# DG 42:2

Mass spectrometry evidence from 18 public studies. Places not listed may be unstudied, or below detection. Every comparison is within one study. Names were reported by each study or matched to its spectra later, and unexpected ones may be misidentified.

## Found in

* sciatic nerve (Mus musculus)	3 studies
* liver (Mus musculus)	3 studies
* blood plasma (Mus musculus)	2 studies
* Huh7 cells (Homo sapiens)	1 study
* Huh-7 Lok cells (Homo sapiens)	1 study
* 22Rv1 cells (Homo sapiens)	1 study
* hepatocytes (Homo sapiens)	1 study
* blood plasma (Homo sapiens)	1 study
* HEK293T cells (Homo sapiens)	1 study
* dorsal root ganglion (Mus musculus)	1 study
* epididymal adipose tissue (Mus musculus)	1 study
* cerebral cortex (Mus musculus)	1 study
* skeletal muscle (Mus musculus)	1 study
* kidney (Mus musculus)	1 study
* ear skin (Mus musculus)	1 study
* heart (Mus musculus)	1 study
* inguinal adipose tissue (Mus musculus)	1 study
* perigonadal adipose tissue (Mus musculus)	1 study
* supraspinatus muscle (Rattus norvegicus)	1 study
* distal colon (Rattus norvegicus)	1 study

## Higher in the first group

* fatty acid-enriched medium vs untreated [cultured primary human hepatocytes]: 3.5-fold (n=4)